E3 ubiquitin-protein ligase MARCHF5 (Marchf5), Mus musculus [Q3KNM2]

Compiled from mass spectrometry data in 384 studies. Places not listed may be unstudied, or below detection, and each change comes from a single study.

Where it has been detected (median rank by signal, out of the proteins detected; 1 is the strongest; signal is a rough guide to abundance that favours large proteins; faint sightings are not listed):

* oocytes and preimplantation embryos; no. 100 of 2600 (1 study)
* MII oocytes; no. 160 of 5200 (3 studies, 140 to 210)
* germinal vesicle oocytes; no. 160 of 3800 (2 studies, 110 to 220)
* metaphase II oocytes; no. 110 of 1600 (1 study)
* late 2-cell embryo; no. 200 of 5200 (2 studies, 180 to 210)
* late 1-cell embryo; no. 200 of 5200 (2 studies, 170 to 220)
* 2-cell embryo; no. 120 of 1800 (2 studies, 100 to 140)
* full-grown oocytes; no. 180 of 3200 (2 studies, 120 to 250)
* mini-oocytes; no. 260 of 6000 (1 study)
* 1-cell embryo; no. 160 of 2000 (2 studies, 100 to 220)
* 8-cell embryo; no. 170 of 1900 (4 studies, 96 to 200)
* 4-cell embryo; no. 170 of 1700 (4 studies, 93 to 220)
* oocytes; no. 190 of 2000 (8 studies, middle half 150 to 310)
* morula; no. 240 of 2400 (4 studies, 130 to 420)
* blastocyst; no. 380 of 4200 (5 studies, 210 to 2700)
* liver-recruited macrophages; no. 1100 of 4600 (1 study)
* primary neurons; no. 1800 of 9200 (1 study)
* subcutaneous adipose tissue; no. 1800 of 8700 (1 study)
* brain endothelial cells; no. 1600 of 5500 (3 studies, 1300 to 2900)
* retina; no. 1500 of 4500 (11 studies, middle half 1100 to 1800)
* embryo; no. 1700 of 5400 (2 studies, 270 to 3200)
* cardiomyocytes; no. 1800 of 5500 (1 study)
* quadriceps muscle; no. 1600 of 4200 (2 studies, 1500 to 1700)
* rectus femoris muscle; no. 1300 of 2700 (1 study)
* visceral adipose tissue; no. 2300 of 8700 (1 study)
* neural retina; no. 2000 of 6200 (2 studies, 1700 to 2400)
* hepatocytes; no. 2100 of 6600 (3 studies, 770 to 2600)
* skeletal muscle fibers; no. 1100 of 1800 (1 study)
* 3T3-L1 adipocytes; no. 1200 of 2200 (1 study)
* dorsal root ganglion; no. 2400 of 7900 (3 studies, 2000 to 2800)
* somites; no. 2300 of 7500 (1 study)
* brown adipose tissue; no. 1800 of 4700 (8 studies, middle half 1700 to 2000)
* brainstem; no. 2000 of 5000 (2 studies, 1600 to 2300)
* C2C12 myotubes; no. 2100 of 5300 (2 studies, 1800 to 2300)
* corpus callosum; no. 2000 of 5100 (2 studies, 2000 to 2100)
* skeletal muscle; no. 1900 of 4200 (6 studies, 860 to 4200)
* dentate gyrus; no. 2000 of 4700 (1 study)
* primary myoblasts; no. 2000 of 5000 (2 studies, 1900 to 2200)
* superior mesenteric artery; no. 1400 of 2400 (1 study)
* anterior presomitic mesoderm; no. 2500 of 7500 (1 study)
* small intestine epithelium; no. 1900 of 4200 (2 studies, 1600 to 2300)
* splenic red pulp macrophages; no. 2400 of 6400 (1 study)
* fetal liver HSPCs; no. 1900 of 3800 (1 study)
* head; no. 2400 of 5800 (1 study)
* hippocampal neurons; no. 2700 of 7300 (2 studies, 2200 to 3200)
* muscle stem cells; no. 2400 of 5900 (2 studies, 780 to 4100)
* AML12 cells; no. 2000 of 4100 (3 studies, 1300 to 2800)
* cardiac outflow tract; no. 2500 of 6200 (1 study)
* Y1 cells; no. 1900 of 3400 (1 study)
* B16-F10 cells; no. 2800 of 7400 (1 study)
* cortical cultures (Mus musculus with Human alphaherpesvirus 1); no. 2100 of 4100 (1 study)
* MEF cells; no. 2300 of 5100 (1 study)
* cultured microglia; no. 2800 of 7000 (1 study)
* jejunum; no. 2900 of 7600 (2 studies, 2000 to 3700)
* paw skin; no. 2700 of 6900 (2 studies, 1600 to 3900)
* mixed forebrain culture; no. 1900 of 3300 (1 study)
* hippocampal graft (Homo sapiens with Mus musculus); no. 2900 of 7600 (1 study)
* activated CD4+ T cells; no. 2300 of 4800 (1 study)
* embryonic cerebral cortex; no. 2600 of 6200 (2 studies, 2300 to 3000)
* spinal cord macrophages; no. 3100 of 8400 (1 study)
* cortical neurons; no. 2700 of 6500 (4 studies, 1400 to 4700)
* immortalized bone marrow-derived macrophages; no. 2600 of 5700 (2 studies, 1100 to 4000)
* posterior presomitic mesoderm; no. 3000 of 7400 (1 study)
* C2C12 cells; no. 2700 of 6100 (2 studies, 2200 to 3100)
* soleus muscle; no. 2400 of 5000 (3 studies, 1800 to 2500)
* neural stem cells; no. 2700 of 6200 (2 studies, 1700 to 3700)
* cerebral cortex; no. 2400 of 4800 (10 studies, middle half 1900 to 2700)
* glomeruli; no. 3400 of 9700 (1 study)
* hepatoma cells; no. 3200 of 8600 (1 study)
* neuroblastoma tumor; no. 3200 of 8200 (2 studies, 2300 to 4000)
* glomerulus; no. 2500 of 5300 (2 studies, 2400 to 2700)
* pancreatic cancer organoids; no. 2500 of 5100 (1 study)
* kidney tubules; no. 2700 of 6100 (2 studies)
* heart left ventricle; no. 2100 of 3600 (2 studies, 1100 to 3200)
* spinal cord; no. 2600 of 5300 (2 studies, 1800 to 3400)
* colon; no. 3400 of 9400 (2 studies, 2800 to 4100)
* intestinal epithelial cells; no. 3000 of 7300 (1 study)
* calvarial osteoblasts; no. 2500 of 4800 (1 study)
* adipose tissue; no. 2900 of 6500 (1 study)
* microglia; no. 2800 of 6000 (5 studies, 810 to 3100)
* tibialis anterior muscle; no. 2000 of 3000 (1 study)
* heart; no. 2500 of 4900 (11 studies, middle half 2000 to 2900)
* hippocampus; no. 2800 of 5800 (17 studies, middle half 2600 to 2900)
* intestinal organoids; no. 2700 of 5300 (2 studies, 2100 to 3200)
* gastruloids; no. 2600 of 5000 (1 study)
* pancreatic cancer cells; no. 3100 of 7100 (1 study)
* blood myeloid cells; no. 2900 of 6000 (1 study)
* kidney; no. 2800 of 5800 (18 studies, middle half 2700 to 3900)
* liver; no. 2700 of 5400 (53 studies, middle half 2100 to 3100)
* peritoneal macrophages; no. 3100 of 6800 (1 study)
* cortical cultures; no. 2400 of 4200 (1 study)
* gonadal white adipocytes; no. 3300 of 7600 (1 study)
* frontal cortex; no. 2800 of 5400 (2 studies, 2600 to 2900)
* right ventricle; no. 2600 of 4800 (2 studies, 2400 to 2800)
* podocytes; no. 2800 of 5500 (2 studies, 2400 to 3200)
* striatum; no. 3000 of 6100 (6 studies, 2600 to 4800)
* cerebellum; no. 3100 of 6700 (4 studies, 3000 to 3900)
* colon epithelium (Mus musculus with Citrobacter rodentium); no. 3000 of 6300 (1 study)
* mesangial cells; no. 2300 of 3500 (1 study)
* left ventricle; no. 2700 of 4900 (4 studies, 2500 to 3000)
* prefrontal cortex; no. 3000 of 6200 (3 studies, 2400 to 3500)
* cortico-hippocampal neurons; no. 2400 of 3800 (1 study)
* bEnd.3 cells; no. 2800 of 5300 (2 studies, 2500 to 3200)
* BV-2 cells; no. 3100 of 6200 (3 studies, 2200 to 4100)
* lung adenocarcinoma cells; no. 2900 of 5500 (1 study)
* Ba/F3 cells; no. 2900 of 5300 (2 studies, 2300 to 3500)
* ovary; no. 3500 of 7900 (1 study)
* GT1-7 cells; no. 2400 of 3700 (1 study)
* embryonic fibroblasts; no. 3200 of 6500 (15 studies, middle half 2500 to 3500)
* distal colon; no. 3100 of 6000 (1 study)
* brain; no. 3100 of 6100 (21 studies, middle half 2500 to 3500)
* forebrain excitatory neurons; no. 2700 of 4700 (1 study)
* sperm; no. 2700 of 4600 (2 studies, 2600 to 2800)
* spleen; no. 3700 of 8200 (6 studies, 2600 to 4900)
* colon epithelial cells; no. 3400 of 6800 (3 studies, 2800 to 3800)
* embryonic stem cells; no. 3000 of 5300 (20 studies, middle half 2300 to 3400)
* ileum; no. 3200 of 6100 (1 study)
* reprogrammed hepatocytes; no. 2600 of 3800 (1 study)
* proximal colon; no. 3200 of 5900 (1 study)
* CGR8 cells; no. 3200 of 6000 (1 study)
* retinal progenitor cells; no. 2900 of 4700 (1 study)
* small cell lung cancer cells; no. 3200 of 5700 (1 study)
* hypothalamus; no. 3500 of 6700 (4 studies, 2400 to 3900)
* subcutaneous white adipose tissue; no. 3300 of 6100 (3 studies, 3000 to 3800)
* thoracic aorta; no. 3800 of 7900 (1 study)
* epididymal white adipose tissue; no. 3600 of 6700 (2 studies, 3200 to 3900)
* Neuro-2a cells; no. 3700 of 7200 (2 studies, 2700 to 4800)
* nucleus accumbens; no. 3200 of 5400 (1 study)
* pericytes; no. 3100 of 5000 (1 study)
* spermatocytes; no. 3700 of 7000 (1 study)
* cortex; no. 2800 of 4200 (1 study)
* bone marrow pro/pre-B cells; no. 2900 of 4200 (1 study)
* spinal cord stem cell cultures; no. 3900 of 7700 (1 study)
* MIN6 cells; no. 4100 of 8300 (1 study)
* bone marrow-derived macrophages; no. 3600 of 6300 (3 studies, 2800 to 4100)
* pancreatic islets; no. 3800 of 7200 (4 studies, 3600 to 4300)
* diaphragm; no. 3600 of 6100 (1 study)
* cortical neurons (Mus musculus with West Nile virus); no. 3200 of 4800 (1 study)
* spleen B cells; no. 3600 of 5900 (2 studies, 3500 to 3600)
* immortalized macrophages; no. 3300 of 4900 (1 study)
* IMG microglial cells; no. 4100 of 7700 (2 studies, 3900 to 4300)
* spermatogonia; no. 4000 of 7300 (1 study)
* pancreas; no. 4000 of 7400 (2 studies, 3200 to 4800)
* Th2 cells; no. 3900 of 7100 (1 study)
* J774A.1 cells; no. 3600 of 5900 (1 study)
* intestine; no. 4200 of 8000 (1 study)
* MutuDC cells; no. 3800 of 6400 (1 study)
* small intestine; no. 3600 of 6000 (2 studies, 3500 to 3800)
* lung tumor; no. 3500 of 5500 (1 study)
* Hepa 1-6 cells; no. 4200 of 7800 (1 study)
* lung; no. 4200 of 7900 (7 studies, 3000 to 6100)
* cancer-associated fibroblasts; no. 3600 of 5500 (1 study)
* sciatic nerve; no. 4000 of 7100 (2 studies, 3700 to 4400)
* fibroblasts; no. 4300 of 7900 (1 study)
* stomach; no. 4200 of 7700 (3 studies, 4100 to 4300)
* B cells; no. 3800 of 6000 (1 study)
* activated B cells; no. 4300 of 7800 (2 studies, 4200 to 4400)
* round spermatids; no. 3800 of 6100 (2 studies, 3300 to 4400)
* pluripotent stem cells; no. 4200 of 7000 (1 study)
* bone marrow; no. 4400 of 7600 (2 studies, 4200 to 4600)
* B16 cells; no. 3800 of 5600 (1 study)
* large intestine; no. 4300 of 7300 (1 study)
* LM3 cells; no. 3900 of 5800 (1 study)
* thalamus; no. 4900 of 8800 (1 study)
* tenocytes; no. 4100 of 6200 (1 study)
* thymus; no. 4700 of 7900 (2 studies, 4000 to 5300)
* γδT17 cells; no. 4100 of 6100 (1 study)
* NIH-3T3 cells; no. 4400 of 6800 (3 studies, 3000 to 4400)
* gonadal adipose tissue; no. 4300 of 6400 (1 study)
* CD8+ T cells; no. 4500 of 7100 (6 studies, 3700 to 5400)
* hematopoietic progenitor cells; no. 4400 of 6600 (1 study)
* cytotoxic T cells; no. 4400 of 6400 (2 studies, 4000 to 4700)
* CD4+ T cells; no. 4700 of 7400 (2 studies, 4500 to 5000)
* blood progenitor cells; no. 5000 of 8300 (1 study)
* T cells; no. 4500 of 6800 (2 studies, 4300 to 4800)
* testis; no. 5100 of 8400 (3 studies, 4800 to 5800)
* kidney glomerulus; no. 5200 of 8800 (1 study)
* embryo head; no. 4900 of 7400 (1 study)
* lung fibroblasts; no. 4900 of 7100 (1 study)

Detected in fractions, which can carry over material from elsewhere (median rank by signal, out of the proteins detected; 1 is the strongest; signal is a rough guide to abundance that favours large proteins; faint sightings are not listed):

* brown adipocytes, mitochondria; no. 500 of 3200 (1 study)
* frontal cortex, synaptosomes; no. 520 of 3000 (1 study)
* retina, membranes; no. 330 of 1100 (1 study)
* heart, mitochondria; no. 690 of 3000 (1 study)
* cortical neuron soma, soma; no. 1200 of 5800 (1 study)
* hippocampus, synaptosomes; no. 1200 of 5600 (2 studies, 680 to 1700)
* bone marrow, membranes; no. 1900 of 8500 (1 study)
* cerebral cortex, synaptosomes; no. 1900 of 8100 (1 study)

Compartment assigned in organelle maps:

* mitochondrion; cortical neurons, E14TG2a cells

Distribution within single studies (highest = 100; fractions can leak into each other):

* 4-cell embryo 100, 8-cell embryo 96, 2-cell embryo 96, 1-cell embryo 87, down to blastocyst 40
* BV-2 cells 100, cultured microglia 73, microglia 46
* paw skin 100, dorsal spinal cord 74, dorsal root ganglion 51, sciatic nerve 15
* fractions of neural stem cells: whole 100, nucleus 96, cytosol 46
* fractions of 4T1 cells: blebbisomes 100, motile vesicles 70, 2800 g pellet 53, large extracellular vesicles 12, down to small extracellular vesicles 4

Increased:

* primary B cells from mouse lymph nodes, activated in culture | LPS + IL-4 stimulation vs naive | 1.7x (n=3)
* primary CD4+ T cells from mice transduced with an empty vector | CD3/CD28 activation for 24 h vs non-stimulated, empty vector | 2.1x (n=4)
* primary CD4+ T cells from mice transduced with an empty vector | CD3/CD28 activation for 48 h vs non-stimulated, empty vector | 2.5x (n=4)
* mouse E14Tg2a embryonic stem cells | epiblast-like stem cells (72 h) vs 2iL ground state | 1.7x (n=3)
* mouse E14Tg2a embryonic stem cells | 2iL to serum/LIF for 1 day vs 2iL | 1.6x (n=3)
* mouse E14Tg2a embryonic stem cells | PD0325901 only (CHIR99021 withdrawn) for 3 days vs 2iL | 1.5x (n=3)
* cultured mouse keratinocytes co-cultured with dermal fibroblasts | Foxn1 overexpression vs GFP control, both in normoxia | 1.6x
* cultured mouse keratinocytes co-cultured with dermal fibroblasts | Foxn1 overexpression vs GFP control, both in hypoxia | 1.7x
* kidney of C57BL/6J mice | 4 weeks vs 1 week of age | 1.5x (n=10)
* quiescent primary lung fibroblasts from mice, grown to confluence in culture | 32 °C vs 37 °C, both in 350 mOsm/l medium | 1.4x (n=2)
* macrophages differentiated in culture from mouse Hoxb8 progenitors with M-CSF | poly(I:C) (10 µg/ml, 24 h) vs untrained | 1.5x (n=4)
* mouse NIH/3T3 fibroblasts | cycloheximide vs control | 1.5x (n=4)
* oocytes isolated from mouse ovaries | postnatal day 5 vs day 2 | 2.8x (n=6)
* oocytes isolated from mouse ovaries | postnatal day 15 vs day 10 | 2.4x (n=6)
* subcutaneous white adipose tissue of male C57BL/6J mice | cold (5 °C) vs thermoneutral (30 °C), 3 weeks | 1.6x (n=5)
* triceps muscle of mice | exercise training vs sedentary | quantified only in Trained (n=5)

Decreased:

* 3T3-L1 adipocytes differentiated in culture | Lactobacillus reuteri lysate vs untreated, day 8 of differentiation | 1.9x (n=4)
* splenic CD23+ B cells from mice, purified and stimulated in vitro | TLR9 ligand added vs none, in Rock1 knockout B cells stimulated with anti-IgM and anti-CD40 | 1.3x (n=4)
* blastocysts from C57BL/6J female x PWK/PhJ male mice, cultured in vitro from 8-cell embryos vs full-grown oocytes of C57BL/6J female mice | blastocyst vs full-grown oocyte | 3.1x (n=2)
* CD8 T cells sorted from lymph nodes of P14 TCR-transgenic mice after in vitro peptide stimulation | PD184352 (2 uM) vs no inhibitor, both GP33-stimulated for 24 h | 2x (n=3)
* in vitro activated cytotoxic T lymphocytes from mouse, maintained in IL-2 | Usp30 knockout vs wild type, IL-2 maintained | 4x (n=4)
* in vitro activated cytotoxic T lymphocytes from mouse, maintained in IL-2 | Usp30 knockout vs wild type, both restimulated with anti-CD3 for 4.5 h | 2.5x (n=4)
* in vitro activated cytotoxic T lymphocytes from mouse, maintained in IL-2 | Usp30 knockout vs wild type, both restimulated with anti-CD3 for 4.5 h plus cycloheximide | 4.1x (n=4)
* in vitro activated cytotoxic T lymphocytes from mouse, maintained in IL-2 | cycloheximide vs none, during 4.5 h anti-CD3 restimulation, Usp30 knockout | 2x (n=4)
* ZFP143-FKBP knock-in E14 mouse embryonic stem cells | dTAG-V1 (24 h) vs DMSO | 1.8x (n=4)
* medium conditioned for 24 h by gonadal white adipose tissue adipocytes from high-fat-diet-fed mice | medium from Atg7 knockout adipocytes vs medium from wild type adipocytes, both on high-fat diet | 1.6x (n=4)
* oocyte-like cells (mini-oocytes) induced in culture from mouse embryonic stem cells vs fully grown oocytes collected from ovaries of mice | 4F mini-oocytes (day 21) vs in vivo fully grown oocytes | 2.7x (n=3)
* oocyte-like cells (mini-oocytes) induced in culture from mouse embryonic stem cells vs fully grown oocytes collected from ovaries of mice | 8F mini-oocytes (day 21) vs in vivo fully grown oocytes | 3.6x (n=3)
* right ventricle of mice | Pkp2 conditional knockout vs control | 1.6x (n=5)
* sciatic nerve of C57BL/6J mice | 14-week-old vs 4-week-old females | 1.5x (n=3)
* superior mesenteric artery of 14-week-old mice | smooth muscle-specific LRP1 knockout vs wild type | quantified only in wild type (n=4)

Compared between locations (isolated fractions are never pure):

* extracellular vesicles from mouse 4T1 breast cancer cells | MoVes vs small EVs | 16x higher (n=3)
* extracellular vesicles from mouse 4T1 breast cancer cells | MoVes vs large EVs | 5.2x higher (n=3)
* Mus musculus nuclear extract | kidney vs liver, ZT4 | 1.9x lower (n=3)
* Mus musculus nuclear extract | kidney vs liver, ZT7 | 1.7x lower (n=3)
* heart tissue of mice | left atrium vs left ventricle | 3.2x lower (n=3)
* Mus musculus | mesangial cells vs endothelial cells | 1.8x higher (n=5)
* mouse neural stem cells | nucleus vs cytosol | 1.8x higher (n=4)
* Mus musculus | podocytes vs endothelial cells | 1.5x higher (n=5)
* Mus musculus | outer nuclear layer vs photoreceptor segments, in control mice | 16x lower (n=6)